**Neurospora crassa erb1 (Ribosome biogenesis protein erb1)**

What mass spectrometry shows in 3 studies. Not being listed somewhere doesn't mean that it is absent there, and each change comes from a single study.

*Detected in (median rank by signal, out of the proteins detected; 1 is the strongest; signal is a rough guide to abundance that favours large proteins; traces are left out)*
- cultured cells | #920 of 3200 (2 studies, 480 to 1400)
- conidia | #1400 of 3600 (1 study)
- mycelium | #1400 of 3600 (1 study)